Lipid composition of human MiaPaCa-2 pancreatic cancer cells (rows 1–279 of 1679)

MiaPaCa-2 is a widely used human pancreatic ductal adenocarcinoma cell line. These cells were grown in standard DMEM as the control condition for a study of adaptation to low cystine. Lipids were extracted from cell pellets with methanol and MTBE and profiled by untargeted reversed-phase LC-MS on an Orbitrap with positive/negative polarity switching.

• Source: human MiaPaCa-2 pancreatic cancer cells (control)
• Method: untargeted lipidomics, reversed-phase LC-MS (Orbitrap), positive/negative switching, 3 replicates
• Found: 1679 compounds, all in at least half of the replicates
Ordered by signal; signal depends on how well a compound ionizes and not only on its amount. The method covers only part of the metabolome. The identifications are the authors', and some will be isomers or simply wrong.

• PC 34:1
• PC 32:1
• PC 36:2
• PC 36:1
• PC O-32:0
• PC 32:0
• SM 34:1;O2
• SM 42:2;O2
• PE 18:0_18:1
• PC 38:6
• PC 36:3
• PC O-32:1
• PE 18:1_18:1
• PC 38:5
• PC 32:2
• PC 16:0_18:1
• TG 16:0_18:1_18:1
• PC 30:0
• PC 33:1
• PC 40:7
• PC 34:3
• TG 16:0_16:0_18:1
• PC 34:0
• PE O-20:1_22:5
• PC 36:4
• TG 16:0_16:1_18:1
• PC 15:0_18:1
• PC 30:1
• PC O-34:2
• PC 38:2
• PC 15:0_18:2
• TG 16:1_18:1_18:1
• PC 35:2
• SM 18:1;O2/24:0
• PC O-38:6
• PE 18:0_20:4
• PC O-30:0
• DG 16:0_18:1
• PC 38:4
• TG 16:0_18:0_18:1
• TG 18:1_18:1_18:1
• PC O-38:5
• TG 18:0_18:1_18:1
• TG 14:0_16:0_18:1
• PE O-16:0_18:1
• SM 36:1;O2
• PE P-16:0_20:4
• PC 16:0_20:2
• DG 18:0_18:0
• PC O-34:0
• PC 31:1
• PC 37:2
• PE O-36:4
• PC 28:0
• PE 18:0_16:1
• PI 18:0_20:4
• PC 31:0
• PC O-36:1
• PE 18:1_20:4
• PE O-34:1
• PC O-18:2_18:0
• SM 42:3;O2
• TG 16:1_16:1_18:1
• PC 16:0_16:1
• TG 16:0_16:0_16:0
• PS 18:0_18:1
• Cer 18:0;O3/24:1
• PE O-38:4
• PC O-38:4
• PI 18:1_20:4
• CE 22:6
• PC 40:6
• PC O-18:1_16:0
• SM 34:2;O2
• TG 16:1_14:0_18:1
• TG 18:1_18:1_18:2
• PE 16:1_18:1
• PC 18:0_18:1
• PC 16:0_16:0
• PE 18:1_22:6
• PE P-16:0_22:6
• SM 40:1;O2
• SM 32:1;O2
• PC O-16:0_16:0
• PC 33:2
• MePC O-32:3
• PC 16:1_18:1
• PE P-18:1_20:4
• PC 35:1
• PC 36:5
• Cer 18:1;O2/16:0
• TG 16:1_18:1_18:2
• PE O-16:1_20:4
• DG 16:0_16:0
• PE 16:0_16:1
• PE O-16:0_20:4
• TG 18:1_18:2_18:2
• SM 33:1;O2
• Cer 18:0;O3/16:0
• HexCer 18:1;O2/24:1
• PC 38:7
• Hex2Cer 18:1;O2/24:0
• PE 16:0_20:4
• HexCer 18:1;O2/16:0
• Cer 18:1;O2/24:0
• Cer 18:1;O2/24:1
• PC 38:3
• SM 34:0;O2
• PE O-16:0_22:5
• PI 16:0_18:1
• PC O-31:0
• PC 33:1COOCH3
• TG 16:0_17:1_18:1
• PC 29:0
• TG 16:0_16:0_18:0
• TG O-16:0_16:0_18:1
• Hex2Cer 18:1;O2/24:1
• TG 20:1_18:1_18:1
• CE 22:5
• PC O-36:5
• PI 18:0_18:1
• TG 26:1_16:0_18:1
• PC O-36:3
• PC 33:0
• MG 18:0
• TG 16:1_18:1_22:4
• HexCer 18:0;O3/24:0
• PC 40:8
• PE P-16:0_18:1
• DG 18:1_18:1
• PC 40:5
• PE P-16:0_22:3
• DG 16:0_16:1
• TG 14:0_16:0_16:1
• PC 18:1_18:2
• PE O-16:1_22:5
• PE O-16:1_22:3
• PC 17:1_18:1
• HexCer 18:0;O3/24:1
• CE 26:1
• PE 16:0_22:6
• HexCer 18:0;O3/16:0
• TG 16:0_17:0_18:1
• BisMePA 16:0_20:5
• PC 16:0_14:0
• PI 18:1_18:1
• CE 18:1
• DG 16:0_18:0
• SM 42:1;O2
• TG 16:0_18:1_19:1
• PE O-16:1_22:6
• PC 35:3
• Coenzyme Q10
• TG 16:0_18:1_24:1
• PC 33:3
• TG 16:0_16:0_17:1
• Hex2Cer 18:1;O2/16:0
• PC O-40:4
• PS 16:0_18:1
• PI 16:1_18:1
• PE 20:0_20:4
• Cer 18:0;O3/22:0
• TG 26:1_16:0_16:0
• TG 14:0_16:0_16:0
• LPC 16:0
• DG O-32:0
• SM 41:2;O2
• SM 44:2;O2
• TG 26:1_16:1_18:1
• PC O-32:2
• PC 18:0_16:0
• PC 16:1_16:1
• TG 16:0_18:1_22:1
• PC 17:1_16:0
• PC 37:3
• PC 38:1
• PC O-16:0_16:1
• PC 16:0_20:4
• Cer 18:1;O2/26:1
• PE 18:0_22:6
• TG 26:1_18:1_18:1
• TG 17:1_18:1_18:1
• CE 20:4
• PC 22:6_13:0
• PC O-16:0_20:4
• PI 16:0_20:4
• TG 16:0_16:1_17:1
• DG O-34:1
• TG 16:1_18:1_20:4
• PE 18:1_18:2
• TG O-18:1_16:0_18:1
• PC O-40:6
• TG 19:1_16:0_18:0
• LPE 20:4
• CE 22:4
• DG 16:0_20:1
• DG 16:1_18:1
• TG 16:0_18:1_22:6
• PC O-40:7
• TG 18:1_18:2_20:1
• PE P-18:0_20:4
• PE 18:1_24:0
• PE O-36:1
• Cer 18:1;O2/22:0
• ZyE 26:1
• PC 15:0_22:4
• TG 16:1_18:2_18:2
• PC 37:5
• PC 16:0_22:5
• PE 18:0_20:3
• PC O-37:5
• TG O-16:0_16:0_16:0
• PC 16:0_22:6
• PE 18:0_18:2
• PE O-16:1_18:1
• SM 41:1;O2
• PC 34:4
• TG 18:1_18:1_26:0
• TG 18:1_18:1_22:5
• Cer 18:0;O3/18:0
• PC 42:1
• Cer 18:2;O2/24:1
• TG 16:0_17:1_18:2
• PC 18:1_14:0
• HexCer 42:1;O2
• TG O-18:0_16:0_18:1
• TG 26:0_16:0_18:1
• PE 18:1_22:5
• PC 37:1
• TG 18:1_18:1_22:1
• PC O-30:1
• PS 18:0_22:6
• PC O-38:1
• SE 22:4
• PE 16:1_20:4
• TG 16:0_16:0_24:1
• PC 16:1_14:0
• PS 18:0_22:5
• Cer 18:0;O3/26:1
• SM 38:1;O2
• PC 18:1_22:6
• DG O-38:5
• PC 18:1_21:0
• TG 16:1_16:1_18:2
• PC 19:1_18:1
• PC O-33:0
• PE 16:0_16:0
• CE 24:1
• PC 40:2
• PC O-16:0_14:0
• CE 20:5
• SE 22:3
• PC 44:2
• PC 15:0_20:3
• TG 18:1_18:1_22:4
• PE O-36:2
• PC O-40:1
• PC 18:1_14:1
• TG 16:1_16:1_16:1
• PE 18:0_22:5
• PC 42:2
• PS 18:1_18:1
• SE 24:2
• PC O-16:0_18:2
• PC 20:5_13:0
• PC 42:10
• TG O-18:1_16:0_16:1
• PC O-40:5
• TG 16:0_17:0_18:0
• PC O-34:3
• TG 16:1_18:1_22:6
• SM 40:2;O2
• PC 20:1_18:1
• LPE O-20:4
• TG 16:0_18:0_18:0
• TG 16:1_12:0_18:1
• PE P-18:1_22:4
• PC O-36:2
• Cer 18:1;O2/26:0

Phosphatidylcholines dominate the top of the list, led by PC 34:1, PC 32:1 and PC 36:2, alongside sphingomyelin SM 34:1;O2, PE 18:0_18:1 and palmitate/oleate-rich triacylglycerols such as TG 16:0_18:1_18:1. Ether-linked PCs such as PC O-32:0 also rank high. Signal depends strongly on how well each lipid class ionizes, so ranks across classes are not direct measures of relative amount, and many identifications are automated species-level assignments.